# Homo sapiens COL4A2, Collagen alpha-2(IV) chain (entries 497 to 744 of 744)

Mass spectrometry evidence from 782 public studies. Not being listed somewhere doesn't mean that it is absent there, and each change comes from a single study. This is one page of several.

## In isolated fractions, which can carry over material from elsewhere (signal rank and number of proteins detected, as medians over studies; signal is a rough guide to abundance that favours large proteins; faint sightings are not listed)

  A549 cells, culture medium [#450 of 2900 (2 studies, 270 to 620)]
  lung, soluble fraction [#400 of 2300 (1 study)]
  blood plasma, depleted of abundant proteins [#350 of 1600 (2 studies, 290 to 400)]
  brain microvascular endothelial cells, culture medium [#380 of 1700 (1 study)]
  dermal fibroblasts, culture medium [#360 of 1500 (2 studies, 110 to 620)]
  lung cancer cell lines, culture medium [#610 of 4100 (1 study)]
  blood serum, depleted of abundant proteins [#330 of 1200 (1 study)]
  brain microvascular endothelial cells, extracellular vesicles [#370 of 1500 (3 studies, 280 to 390)]
  HEK293T cells, extracellular vesicles [#450 of 2100 (3 studies, 390 to 450)]
  HaCaT cells, culture medium [#370 of 1300 (1 study)]
  pancreatic stellate cells, culture medium [#480 of 2100 (1 study)]
  pancreatic cancer cell lines, culture medium [#690 of 4100 (1 study)]
  induced pluripotent stem cells, culture medium [#440 of 1600 (1 study)]
  myotubes, culture medium [#580 of 2500 (1 study)]
  glomerulus, cellular fraction [#650 of 2300 (1 study)]
  3D bone model, culture medium [#650 of 2300 (1 study)]
  A549 cells, early endosomes (Homo sapiens with Influenza A virus) [#1400 of 7400 (1 study)]
  engineered vascular tissue, soluble extract [#1600 of 8100 (1 study)]
  angular gyrus, sarkosyl-insoluble fraction [#1700 of 7500 (1 study)]
  fibroblasts, organelles (Homo sapiens with Murine respirovirus) [#1700 of 6700 (1 study)]
  fibroblasts, nucleus (Homo sapiens with Murine respirovirus) [#1800 of 6600 (1 study)]
  fibroblasts, organelles [#1900 of 6700 (1 study)]
  glioblastoma cells, mitochondria-associated membranes [#2200 of 7500 (1 study)]

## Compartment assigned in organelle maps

  endoplasmic reticulum (UniProt gives secreted and extracellular space) [MRC-5 cells, fibroblasts, HFFF2 cells, HEK293 cells, A549 cells]

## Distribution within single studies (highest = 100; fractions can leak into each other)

  thyroid cancer cells 100, endometrium cancer cell lines 90, kidney cancer cell lines 84, central nervous system cancer cell lines 79, down to stomach cancer cell lines 8
  BT-549 cells 100, HCC1937 cells 66, SK-BR-3 cells 41, HCC1569 cells 40, down to MCF7 cells 24
  CAL-51 cells 100, MDA-MB-157 cells 96, BT-20 cells 55, HCC38 cells 54, down to MCF7 cells 26
  BT-549 cells 100, HCC1937 cells 45, MDA-MB-231 cells 34, HCC1599 cells 25, down to MDA-MB-453 cells 20
  embryoid bodies 100, foreskin fibroblasts 62, embryonic stem cells 39
  RPMI-7951 cells 100, A375 cells 87, SK-MEL-3 cells 43, G-361 cells 38, down to SK-MEL-1 cells 1
  697 cells 100, LC4-1 cells 30, Kasumi-9 cells 26, P30-OHKUBO cells 23, down to COG-LL-394h cells 8
  KYSE-270 cells 100
  iPSC-derived endothelial cells 100, HUVEC 10, induced pluripotent stem cells 3
  white adipose tissue 100, stromal vascular fraction 2, adipocytes 1
  RPE1 cells 100, U2OS cells 59, HEK293T cells 14, HCT116 cells 3
  SNU-182 cells 100, HuH-6 cells 78, PH5CH hepatocytes 71, SNU-387 cells 27, down to HLE cells 1
  LPS141 cells 100, A431 cells 50, SK-MEL-147 cells 38
  cancer-associated fibroblasts culture medium 100, colorectal cancer cell lines culture medium 17, lung cancer cell lines culture medium 16, pancreatic cancer cell lines culture medium 15
  SNU-182 cells 100, PH5CM-LTb1 cells 96, Huh-6 cells 79, PH5CH-LTm cells 77, down to HLE cells 1
  IGROV1 cells 100, JHOC-5 cells 95, SK-OV-3 cells 74, OVSAHO cells 55, down to ES-2 cells 5
  gastric tumor stroma 100, gastric tumor tissue immune cells 17, gastric tumor tissue 7
  fractions of HEK293T cells: REEP5-positive ER membrane vesicles 100, microsomes 27, whole 10
  fractions of aorta: whole extract 100, anion exchange early peak 25, anion exchange late peak 14
  fractions of aorta: whole extract 100, heparin cation exchange peak 22, anion exchange late peak 15
  fractions of MDA-MB-231 cells: large extracellular vesicles 100, small extracellular vesicles 75, motile vesicles 16, blebbisomes 8

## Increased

  bleomycin (60 ug/mL, 72 h) vs DMSO control [human A549 lung adenocarcinoma cells]: 1.6× (n=5)
  IFN-beta deltaS13 10x vs mock [human A549 lung epithelial cells carrying an ISG15-promoter Renilla reporter (AIR cells)]: 2× (n=3)
  doxycycline-induced EWSR1-FLI1 knockdown vs untreated [human A673 Ewing sarcoma cells with doxycycline-inducible EWSR1-FLI1 shRNA]: 1.9× (n=3)
  osteogenic induction for 14 days vs growth medium (day 0), mock control cells [human ASC/TERT1 adipose-derived mesenchymal stem cells carrying an empty vector]: 13× (n=3)
  osteogenic induction for 14 days vs growth medium (day 0), control shRNA cells [human ASC/TERT1 adipose-derived mesenchymal stem cells carrying a control shRNA vector]: 5.3× (n=3)
  active MSC-EV preparations vs platelet lysate EV control [extracellular vesicles from conditioned medium of human bone marrow mesenchymal stromal cells vs extracellular vesicles prepared from unconditioned platelet lysate-supplemented culture medium]: 5.3× (n=3)
  BT-549 triple-negative breast cancer cells vs non-tumorigenic MCF-10A cells [human BT-549 breast cancer cells vs human MCF-10A breast epithelial cells]: 3.5× (n=9)
  colorectal cancer vs adenoma [colorectal carcinoma tissue vs colorectal adenoma tissue]: 1.5× (n=30)
  osteogenic medium vs normal medium, day 14 [primary human coronary artery smooth muscle cells]: 6.5× (n=3)
  wild-type anastellin (30 µM, 24 h) vs untreated [conditioned basal media from primary human coronary artery smooth muscle cells]: 2.3× (n=3)
  L37AY40A mutant anastellin (30 µM, 24 h) vs untreated [conditioned basal media from primary human coronary artery smooth muscle cells]: 2.7× (n=3)
  Torin plus CK2 inhibitor vs Torin alone [cultured human cells (FamC set)]: 1.4× (n=4)
  Torin vs DMSO [cultured human cells (FamB set)]: 1.4× (n=4)
  doxycycline-induced anti-PRSS35 shRNA vs anti-PRSS35 shRNA without doxycycline (DMSO) [extracellular matrix purified from cultured human dermal fibroblasts with inducible shRNA, treated with sorbitol]: 2.1× (n=3)
  embryoid bodies vs iPSCs [embryoid bodies differentiated from human hi12 iPSCs vs human hi12 induced pluripotent stem cells]: 1.7× (n=3)
  embryoid body differentiation vs undifferentiated stem cells [embryoid bodies differentiated from human H9 embryonic stem cells vs human H9 embryonic stem cells]: 2.6× (n=3)
  embryoid body differentiation vs undifferentiated stem cells [embryoid bodies differentiated from human HS980 embryonic stem cells vs human HS980 embryonic stem cells]: 1.4× (n=3)
  1 uM niclosamide vs DMSO [human foreskin fibroblasts (HFF)]: 2.1× (n=3, technical repeats)
  10 uM niclosamide vs DMSO [human foreskin fibroblasts (HFF)]: 2.9× (n=3, technical repeats)
  HSV-1 infection 48 h vs 0 h [human gingival fibroblasts cultured in vitro]: 1.5× (n=3)
  HSV-1 infection 72 h vs 0 h [human gingival fibroblasts cultured in vitro]: 1.5× (n=3)
  gefitinib-resistant HCC827/GR vs parental HCC827 [human HCC827 lung adenocarcinoma cells]: 2.9× (n=3)
  ATP5F1B knockout vs wild type [human HEK293 cells]: 2.4× (n=3)
  SDHA knockout vs control [human HEK293 cells]: 2.2× (n=3)
  chronic heat stress 39 °C for 4 days vs 37 °C, Hsp90α knockout [human HEK293T cells]: 1.7× (n=3)
  day 12 of hepatogenic differentiation vs day 0 undifferentiated [human induced pluripotent stem cells undergoing hepatogenic differentiation]: 3× (n=4)
  HNF4A DNA-binding domain deletion vs wild type, at day 16 [immature hepatocytes (day 16 of differentiation) derived from human embryonic stem cells]: 1.5× (n=4)
  HCMV infection (48 h) vs mock, in wild-type cells [human HFF-1 foreskin fibroblasts]: 3.2× (n=4)
  HCMV infection (72 h) vs mock, in wild-type cells [human HFF-1 foreskin fibroblasts]: 4× (n=4)
  HCMV infection (48 h) vs mock, in ZAP knockout cells [human HFF-1 foreskin fibroblasts]: 1.8× (n=4)
  HCMV infection (72 h) vs mock, in ZAP knockout cells [human HFF-1 foreskin fibroblasts]: 1.9× (n=4)
  MG132 (from 2 h after infection) vs no MG132, in vaccinia virus infection at 12 h [human HFFF-TERT fibroblasts]: 1.3× (n=3)
  LYN knockout vs wild type [secreted proteins in serum-free conditioned medium of human HS-5 bone marrow stromal cells]: 3.8× (n=3)
  RSL3 vs vehicle (DMSO) [human HT-1080 fibrosarcoma cells]: 1.5× (n=3)
  ionizing radiation-induced senescence vs proliferating cells [human hTERT RPE-1 retinal pigment epithelial cells]: 3.8× (n=4)
  poliovirus (4 h) vs mock [polysomes isolated from human Huh7 cells]: 3.3× (n=3)
  DMAG-17 (3 days) vs untreated [proliferative early-passage human IMR90 lung fibroblasts]: 2.1× (n=3)
  induced hepatocytes vs iPSCs, both control [induced hepatocytes differentiated from human iPSCs in culture vs human induced pluripotent stem cells]: 11× (n=5)
  day 1 vs day 0 of neuronal differentiation [H9 human embryonic stem cells differentiating into induced neurons by NGN2 induction]: 6.6× (n=2)
  day 2 vs day 0 of neuronal differentiation [H9 human embryonic stem cells differentiating into induced neurons by NGN2 induction]: 2.6× (n=2)
  day 4 vs day 0 of neuronal differentiation [H9 human embryonic stem cells differentiating into induced neurons by NGN2 induction]: 1.8× (n=2)
  day 6 vs day 0 of neuronal differentiation [H9 human embryonic stem cells differentiating into induced neurons by NGN2 induction]: 1.6× (n=2); this study has 7 more such comparisons
  iPSC 201B7 vs parental dermal fibroblasts [human induced pluripotent stem cells 201B7 vs human dermal fibroblasts HDF1388 in culture]: 2.6× (n=3)
  pro-fibrotic conditions (no bFGF, higher seeding density) vs control (bFGF) [decellularized extracellular matrix deposited by iPSC-derived cardiac fibroblasts]: 3× (n=3)
  day 60 vs day 5 of maturation, wild type [human iPSC-derived cardiomyocytes]: 12× (n=3)
  day 60 vs day 5 of maturation, cTnC D65A mutant [human iPSC-derived cardiomyocytes]: 20× (n=3)
  iPSC-derived endothelial cells (day 21) vs undifferentiated iPSCs [human iPSC-derived endothelial cells vs human induced pluripotent stem cells]: 33× (n=3)
  day 17 of differentiation vs day 0 [human induced pluripotent stem cells differentiated into keratinocytes in culture]: 11× (n=5)
  day 3 of neuronal differentiation vs undifferentiated iPSCs [human KOLF2.1J iPSCs differentiated into neurons in culture]: 1.6× (n=5)
  day 4 of differentiation vs day 0 iPSCs [human Ff-I01 iPSCs differentiated into hepatocyte-like cells in 2D culture]: 2.5× (n=2)
  day 7 of differentiation vs day 0 iPSCs [human Ff-I01 iPSCs differentiated into hepatocyte-like cells in 2D culture]: 2.1× (n=3)
  day 9 of differentiation vs day 0 iPSCs [human Ff-I01 iPSCs differentiated into hepatocyte-like cells in 2D culture]: 10× (n=3)
  day 11 of differentiation vs day 0 iPSCs [human Ff-I01 iPSCs differentiated into hepatocyte-like cells in 2D culture]: 28× (n=3); this study has 3 more such comparisons
  pitavastatin (24 h) vs DMSO, in BRAF-inhibitor resistant cells [human K029A melanoma cells]: 1.5× (n=3)
  chronic BRAF-inhibitor resistant vs parental, both DMSO-treated [human K029A melanoma cells]: 6.2× (n=3)
  TGF-β1 (48 h) vs untreated [culture medium of human kidney PDGFRβ+ mesenchymal cells]: 1.6× (n=3)
  TGF-β1 (72 h) vs untreated [culture medium of human kidney PDGFRβ+ mesenchymal cells]: 2.1× (n=3)
  lymphocyte-rich hepatocellular carcinoma vs adjacent normal tissue [formalin-fixed paraffin-embedded liver tissue from patients with hepatocellular carcinoma]: 1.6× (n=13)
  severe alcohol-related hepatitis vs healthy liver [RIPA-soluble protein fraction of human liver tissue]: 22× (n=11)
  alcohol-related cirrhosis vs healthy liver [RIPA-soluble protein fraction of human liver tissue]: 7.7× (n=11)
  severe alcohol-related hepatitis vs alcohol-related cirrhosis [RIPA-soluble protein fraction of human liver tissue]: 3× (n=12)
  severe alcohol-related hepatitis vs healthy liver [RIPA-insoluble protein fraction of human liver tissue]: 3.8× (n=11)
  TGF-β1 vs untreated [conditioned medium of human LX-2 hepatic stellate cell line]: 3.8× (n=4)
  cisplatin-resistant vs cisplatin-sensitive [human MDA-MB-231 triple-negative breast cancer cells]: 2.5× (n=3)
  palbociclib (7 days) vs DMSO, in serum-containing medium [human MDA-MB-231 breast cancer cells]: 1.5× (n=2)
  palbociclib (7 days) vs DMSO, serum-free medium for the last 24 h [human MDA-MB-231 breast cancer cells]: 1.4× (n=3)
  doxycycline-induced EWSR1-FLI1 knockdown vs untreated [human MHH-ES-1 Ewing sarcoma cells with doxycycline-inducible EWSR1-FLI1 shRNA]: 2.6× (n=3)
  IGF1 supplementation vs none, day 8 of differentiation [primary human myotubes differentiated in culture from skeletal muscle myoblasts in serum-free medium]: 2.1× (n=4)
  IGF1 supplementation vs none, day 9 of differentiation [primary human myotubes differentiated in culture from skeletal muscle myoblasts in serum-free medium]: 1.8× (n=4)
  IGF1 supplementation vs none, day 10 of differentiation [primary human myotubes differentiated in culture from skeletal muscle myoblasts in serum-free medium]: 2.6× (n=4)
  TGFb1 (20 ng/ml, 5 h) vs untreated, both with control siRNA [conditioned medium of immortalized Duchenne muscular dystrophy human myotubes]: 12× (n=3)
  TGFb1 (20 ng/ml, 5 h) vs untreated, both with SETDB1 knockdown [conditioned medium of immortalized Duchenne muscular dystrophy human myotubes]: 9.1× (n=3)
  crenolanib vs PDGFB [conditioned medium of human pancreatic stellate cells]: 1.5× (n=3)
  day 3 vs day 0 of neuronal induction, 3D culture [human ReNcell neural stem cells differentiated into neurons]: 1.5× (n=2)
  day 8 vs day 0 of neuronal induction, 3D culture [human ReNcell neural stem cells differentiated into neurons]: 2× (n=2)
  day 18 vs day 0 of neuronal induction, 3D culture [human ReNcell neural stem cells differentiated into neurons]: 2.8× (n=2)
  palbociclib 6 days vs 2 days [human RPE1 cells arrested in G1 with palbociclib]: 1.6× (n=3)
  retinoic acid in 10% FBS for 6 days vs undifferentiated [human SH-SY5Y neuroblastoma cells]: 3.6× (n=3)
  retinoic acid then retinoic acid plus TPA in 10% FBS for 6 days vs undifferentiated [human SH-SY5Y neuroblastoma cells]: 2.6× (n=3)
  3D culture vs 2D culture [human SK-HEP-1 hepatocellular carcinoma cells]: 2.8× (n=4)
  leiomyosarcoma vs undifferentiated pleomorphic sarcoma [formalin-fixed paraffin-embedded soft tissue sarcoma tumours from patients]: 2.1× (n=10)
  sham-irradiated cultures at 7 days vs 1 day [3D aggregates of human embryonic stem cell-derived cardiomyocytes (H9 line), 60 days old]: 2.6× (n=5)
  FB23-2 (8 µM, 24 h) vs DMSO [patient-derived SU-DIPGXIII diffuse midline glioma cells]: quantified only in FB23-2 (n=3)
  semantic dementia vs non-demented controls [laser-microdissected grey matter of temporal cortex from human post-mortem brain]: 1.6× (n=22)
  hypospermatogenesis vs obstructive azoospermia with normal spermatogenesis [formalin-fixed paraffin-embedded testis biopsies from men with azoospermia]: 1.6× (n=9)
  Sertoli cell only syndrome vs obstructive azoospermia with normal spermatogenesis [formalin-fixed paraffin-embedded testis biopsies from men with azoospermia]: 1.8× (n=9)
  laminar shear stress vs static [human umbilical vein endothelial cells (HUVEC) cultured under flow or static conditions]: 2.3× (n=4)
  oscillatory shear stress vs static [human umbilical vein endothelial cells (HUVEC) cultured under flow or static conditions]: 2.7× (n=4)
  MS chronic inactive lesion vs control white matter [laser-microdissected formalin-fixed post-mortem human brain tissue]: 2.3× (n=3)
  aging vs control [human WI-38 fibroblast cells]: 2.3×

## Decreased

  22Rv1 prostate cancer cells vs benign RWPE-1 cells, both in MEM [human 22Rv1 prostate cancer cells vs human RWPE-1 benign prostate epithelial cells]: quantified only in RWPE-1 MEM (n=3)
  bone metastatic 786-O BM vs parental 786-O luc [extracellular vesicles from culture supernatant of human 786-O luciferase-expressing renal cell carcinoma cells]: 3.3× (n=3)
  CR-1-31-B (10 nM, 36 h) vs DMSO [human A375 melanoma cells]: 2.3× (n=4)
  CR-1-31-B (10 nM, 36 h) vs DMSO [BRAF-inhibitor-resistant human A375R melanoma cells selected with PLX4032]: 2.9× (n=4)
  A. baumannii outer membrane vesicles (100 μg/ml, 3 h) vs PBS [human A549 lung epithelial cells]: 2.9× (n=5)
  influenza A virus infection (18 h) vs mock [human A549 cells]: 2.1× (n=3)
  adrenocortical tumour vs normal adrenal tissue [adrenal gland tissue from children]: 1.7× (n=32)
  COVID-19 patients vs healthy controls [high-abundance-protein-depleted serum from adult humans]: 1.4× (n=7)
  260 weeks of antiviral treatment vs baseline [serum of patients with chronic hepatitis B]: 1.6× (n=38)
  CHIR99021 vs untreated [concentrated conditioned medium of human bone marrow-derived multipotent stromal cells cultured in serum-free medium]: 1.5× (n=4)
  CHIR99021 plus IFN-gamma vs IFN-gamma alone [concentrated conditioned medium of human bone marrow-derived multipotent stromal cells cultured in serum-free medium]: 1.7× (n=4)
  50 µM morphine (24 h) vs untreated [extracellular vesicles released by primary human brain microvascular endothelial cells grown in culture]: 1.5× (n=3)
  triple-negative breast tumor vs matched adjacent non-tumor tissue [surgically resected breast tissue from patients with triple-negative breast cancer]: 3.5× (n=9)
  complicated lesion vs atheromatous plaque [human carotid artery tissue]: quantified only in Atheroma (n=5)
  development group (neonates and infants) vs children and adults [brain microvessels isolated from post-mortem human cortex]: 1.7× (n=10)
  subarachnoid hemorrhage vs control [cerebrospinal fluid from human patients]: 1.5× (n=4)
  cortical organoids (IDMA medium) vs undifferentiated iPSCs [10-week cortical organoids differentiated from human induced pluripotent stem cells vs human induced pluripotent stem cells (UCLiOO017-A-1 line)]: quantified only in iPSC (n=3)
  STM METTL3 inhibitor vs DMSO [secreted proteins in conditioned medium of cultured human cells]: 1.7× (n=4)
  conversion into adipocyte-like cells vs non-converted fibroblasts [normal human dermal fibroblasts cultured in vitro]: quantified only in Fibroblasts (n=6)
  14 days of differentiation (PBS) vs undifferentiated [human neural stem cells differentiated in culture for 14 days vs human neural stem cells in culture]: 2× (n=3)
  30 days of differentiation vs undifferentiated stem cells [human neocortex-derived neuroepithelial stem cell cultures]: 5.3× (n=3)
  60 days of differentiation vs undifferentiated stem cells [human neocortex-derived neuroepithelial stem cell cultures]: 6.9× (n=3)
  90 days of differentiation vs undifferentiated stem cells [human neocortex-derived neuroepithelial stem cell cultures]: 14× (n=3)
  120 days of differentiation vs undifferentiated stem cells [human neocortex-derived neuroepithelial stem cell cultures]: 5.4× (n=2)
  toxic epidermal necrolysis vs healthy skin [pan-cytokeratin-positive keratinocytes laser-microdissected from FFPE skin biopsies of people]: 2.6× (n=5)
  neoplastic parenchyma vs histologically healthy acinar parenchyma [microdissected parenchymal regions of pancreas from pancreatic ductal adenocarcinoma patients]: 5.8× (n=9)
  invasive carcinoma vs FOXJ1-negative epithelium [laser-microdissected epithelial cells from human fallopian tube lesions and high-grade serous carcinoma]: 2.9× (n=6)
  HSV-1 RF (3 h) vs mock [cytoplasmic fraction of primary human foreskin fibroblasts]: 1.7× (n=3)
  HA-tagged Orf9b expression vs mock, in wild-type cells [human HEK293 cells grown on galactose medium]: quantified only in WT mock (n=4)
  BI03058451 (1 µM, 24 h) vs DMSO [human HEK293 cells]: 1.5× (n=3)
  cycloheximide (100 µg/ml, 24 h) vs DMSO [human HEK293 cells]: 1.4× (n=3)
  CC-885 (1 µM, 24 h) vs DMSO [human HEK293 cells]: 1.4× (n=3)
  hypoxia (1% O2, 1 week) vs normoxia (21% O2) [human HEK293 wild-type cells]: 1.7× (n=3)
  doxycycline-induced SPG7 E409Q vs uninduced (DMSO) [human HEK cells with inducible His-tagged SPG7]: 1.6× (n=5)
  10-fold excess cysteine vs complete medium (24 h) [human HEK293T cells]: 1.9× (n=4)
  0.2 mM CoCl2 (24 h) vs untreated [human HEK293T cells]: 1.9× (n=3)
  PLD3 knockout vs wild type [human HMC3 microglia cells]: 1.7× (n=3)
  NCGC-6782 (1 µM, 24 h) vs DMSO [human HT-1080 cells]: 1.5× (n=4)
  PSTK knockout vs wild type, both treated with BSO [human HT-1080 cells]: 2.6× (n=5)
  passage 0 vs day 17 of differentiation [human induced pluripotent stem cells differentiated into keratinocytes in culture]: 2.6× (n=5)
  day 7 of neuronal differentiation vs undifferentiated iPSCs [human KOLF2.1J iPSCs differentiated into neurons in culture]: 8.3× (n=5)
  day 10 of neuronal differentiation vs undifferentiated iPSCs [human KOLF2.1J iPSCs differentiated into neurons in culture]: 17× (n=5)
  day 14 of neuronal differentiation vs undifferentiated iPSCs [human KOLF2.1J iPSCs differentiated into neurons in culture]: 18× (n=5)
  day 21 of neuronal differentiation vs undifferentiated iPSCs [human KOLF2.1J iPSCs differentiated into neurons in culture]: 9.9× (n=5)
  day 28 of neuronal differentiation vs undifferentiated iPSCs [human KOLF2.1J iPSCs differentiated into neurons in culture]: 14× (n=5)
  pitavastatin plus GGPP vs pitavastatin alone, in BRAF-inhibitor resistant cells [human K029A melanoma cells]: 1.9× (n=3)
  chromophobe renal cell carcinoma tumour vs adjacent healthy kidney tissue [adjacent non-tumour kidney tissue from patients with chromophobe renal cell carcinoma]: 3.7× (n=10)
  differentiation day 1 (24 h) vs proliferating myoblasts (day -1) [immortalized human KM155C25 skeletal muscle satellite cells]: 1.4× (n=3)
  differentiation day 2 (48 h) vs proliferating myoblasts (day -1) [immortalized human KM155C25 skeletal muscle satellite cells]: 1.6× (n=3)
  differentiation day 3 (72 h) vs proliferating myoblasts (day -1) [immortalized human KM155C25 skeletal muscle satellite cells]: 1.5× (n=3)
  LNCaP prostate cancer cells vs benign RWPE-1 cells, both in MEM [human LNCaP prostate cancer cells vs human RWPE-1 benign prostate epithelial cells]: quantified only in RWPE-1 MEM (n=3)
  classical Hodgkin lymphoma cells vs small lymphocytic lymphoma cells [laser-microdissected cells from FFPE lymph node tissue of a patient with composite lymphoma]: 2.7× (n=4, technical repeats)
  palbociclib (7 days) vs DMSO [serum-free culture medium of human MDA-MB-231 breast cancer cells]: 2.2× (n=3)
  MDA-MB-231 triple-negative breast cancer cells vs non-tumorigenic MCF-10A cells [human MDA-MB-231 breast cancer cells vs human MCF-10A breast epithelial cells]: 1.6× (n=9)
  PMA (96 h) vs untreated [human MO3.13 oligodendroglial cell line]: 1.6× (n=3)
  day 10 vs day 1 of differentiation, without IGF1 [primary human myotubes differentiated in culture from skeletal muscle myoblasts in serum-free medium]: 2.5× (n=4)
  ALKAL2 with lorlatinib vs ALKAL2 alone, 24 h [human NB1 neuroblastoma cells]: 1.4× (n=2)
  PC3 prostate cancer cells vs benign RWPE-1 cells, both in MEM [human PC3 prostate cancer cells vs human RWPE-1 benign prostate epithelial cells]: quantified only in RWPE-1 MEM (n=3)
  prostate cancer (all five grades pooled) vs benign prostatic hyperplasia [prostate tissue from men after radical prostatectomy]: 2.1× (n=5)
  olaparib plus abiraterone (24 h) vs untreated [patient-derived organoids from metastatic prostate cancer (line B110L)]: 1.8× (n=2)
  STAU1 knockdown vs control [human RD embryonal rhabdomyosarcoma cells]: 3.8× (n=3)
  48 h after enzymatic dissociation vs undissociated monolayer [human induced pluripotent stem cell-derived retinal pigment epithelium monolayers]: 1.4× (n=3)
  FLCN knockout vs FLCN wild-type [human RPTEC/TERT1 renal proximal tubular epithelial cells]: 2× (n=3)
  10 µM TBBPA vs DMSO (4 days) [in vitro differentiated human SGBS adipocytes]: 1.8× (n=4)
  10 µM TBBPA vs DMSO (8 days) [in vitro differentiated human SGBS adipocytes]: 3.6× (n=4)
  10 µM TCBPA vs DMSO (8 days) [in vitro differentiated human SGBS adipocytes]: 2.6× (n=4)
  differentiated vs undifferentiated, wild type [human SH-SY5Y neuroblastoma cells]: 4.2× (n=3)
  periprosthetic joint infection vs non-infectious arthroplasty failure [sonicate fluid from arthroplasty components removed at revision surgery from people]: 2.1× (n=24)
  2% DMSO vs N2B27 medium without DMSO [human naive pluripotent stem cells differentiated in 2D culture toward trophectoderm]: 2×
  CPSF6 knockdown vs non-silencing control, both at 37 °C [human U-2 OS osteosarcoma cells]: 2× (n=4)
  32 °C vs 37 °C in non-silencing control cells [human U-2 OS osteosarcoma cells]: 2.9× (n=4)
  reconditioning with whole blood vs decellularized [tissue-engineered human veins]: 2.2× (n=15)

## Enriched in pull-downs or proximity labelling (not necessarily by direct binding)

  AHA-labeled newly synthesized protein enrichment vs methionine-only negative control, both untreated [newly synthesized proteins enriched by click chemistry from culture medium of human A375 melanoma cells]: quantified only in AHA control (n=4)
  TMEM192-HA Lyso-IP of wild type cells vs cells without HA tag [anti-HA Lyso-IP from human ARPE19 cells]: 3.9× (n=4)
  guanidine-extracted ECM-enriched fraction vs tissue lysis buffer soluble fraction [engineered vascular tissues (fibrin-based 3D hydrogels) from primary human aortic smooth muscle cells, deglycosylated]: 6.2× (n=7)
  biotinylated glycoproteins vs non-biotinylated background, parental cells [culture medium of human 293T cells]: quantified only in PAR secretome (n=4)
  GPER1-APEX2 proximity labelling vs APEX2-NES control [streptavidin pull-downs of biotinylated proteins from human HEK293T cells transiently expressing APEX2 fusion proteins]: quantified only in GPER1-APEX2 (n=3)
  ER-tag anti-HA IP vs control-tag IP [human HEK293T cells expressing EMC3-mScarlet epitope-tag constructs]: 24× (n=3)
  IFNAR1-TurboID vs Lyn11-GFP-TurboID, both with IFN-α2 for 20 min [streptavidin pull-downs of biotinylated proteins from human MRC-5/hTERT lung fibroblasts expressing TurboID fusions]: quantified only in IFNAR1 20 min (n=3)

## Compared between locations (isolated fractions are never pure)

  late vs early endosomes, infected without amphotericin B [Homo sapiens A549 cells]: 2.2× lower (n=3)
  primary adipocytes vs stromal vascular fraction [Homo sapiens]: 1.7× lower (n=7)
  amniotic mesenchymal stem cell medium vs amniotic epithelial cell medium [Homo sapiens culture medium]: 88× higher (n=3)
  anion exchange late peak vs protein extract [guanidine-HCl extracts of thoracic aortic aneurysm tissue from patients]: 5.6× lower (n=4)
  anion exchange early peak vs protein extract [guanidine-HCl extracts of thoracic aortic aneurysm tissue from patients]: 3.7× lower (n=3)
  heparin cation exchange peak vs protein extract [guanidine-HCl extracts of thoracic aortic aneurysm tissue from patients]: 4.8× lower (n=4)
  blood outgrowth endothelial cells vs umbilical vein endothelial cells, both untreated [Homo sapiens]: 3.4× higher (n=3)
  CAF secretome vs colorectal cancer cell secretome [Homo sapiens culture medium]: 5.7× higher (n=9)
  P1 subpopulation vs unfractionated bulk sEVs [Homo sapiens cardiac progenitor cells extracellular vesicles]: 3.5× lower (n=4)
  P2 subpopulation vs unfractionated bulk sEVs [Homo sapiens cardiac progenitor cells extracellular vesicles]: 1.9× lower (n=4)
  P1 vs P2 subpopulation [small extracellular vesicles from human cardiac progenitor cell cultures, SEC-separated]: 1.7× lower (n=4)
  P3 vs P2 subpopulation [small extracellular vesicles from human cardiac progenitor cell cultures, SEC-separated]: 1.8× higher (n=4)
  artery vs adjacent parenchyma, non-demented control [Homo sapiens]: quantified only in Control artery (n=4)
  isolated cerebral vessels vs bulk cortical tissue [cortical brain tissue of healthy adult humans]: 41× higher (n=4)
  epithelium overlying fibroblastic foci vs IPF alveoli [laser-capture microdissected formalin-fixed lung tissue from humans]: 2.8× lower (n=11)
  FOXJ1-positive vs FOXJ1-negative epithelium [laser-microdissected epithelial cells from human fallopian tube lesions and high-grade serous carcinoma]: 2.6× lower (n=25)
  foreskin fibroblasts vs H9 embryonic stem cells [Homo sapiens]: 1.6× higher (n=3)
  nuclear vs cytoplasmic fraction, mock-infected [Homo sapiens foreskin fibroblasts]: 1.7× lower (n=3)
  tumor cell regions vs cancer-associated fibroblast regions [Homo sapiens]: 14× lower (n=3)
  immortalized HCMEC/D3 cells vs primary HBMVEC [Homo sapiens]: 2× lower (n=3)
  hepatic stellate cells vs hepatocytes [Homo sapiens]: quantified only in Stellate cells (n=3)
  HLE cells vs PH5CH hepatocytes [Homo sapiens]: 60× lower (n=3)
  HUVECs vs iPSCs [Homo sapiens]: 3.2× higher (n=3)
  KURAMOCHI vs NIHOVCAR3 cells [Homo sapiens]: 2.1× higher (n=6)
  KURAMOCHI vs CAOV3 cells [Homo sapiens]: 6.5× higher (n=6)
  blood vessels vs alveoli [laser-microdissected formalin-fixed paraffin-embedded lung sections from people with idiopathic pulmonary fibrosis]: 9.7× higher (n=3)
  MoVes vs small EVs [extracellular vesicles from human MDA-MB-231 breast cancer cells]: 4.4× lower (n=3)
  stroma vs tumor epithelium [Homo sapiens]: 5.1× higher (n=15)
  large EVs vs small EVs, both from non-demented controls [Homo sapiens prefrontal cortex]: quantified only in control small EVs (n=3, technical repeats)
  skull vs pelvis [Homo sapiens]: 1.9× higher (n=15)
  skull vs vertebra [Homo sapiens]: 1.9× higher (n=15)
  tumor cell compartment vs stroma compartment, primary tumor [Homo sapiens]: 50× lower (n=12)
  extracellular vesicles vs whole cell lysate [Homo sapiens trophectoderm stem cells]: 1.9× higher (n=6)
  whole adipose tissue vs stromal vascular fraction [Homo sapiens]: 50× higher (n=7)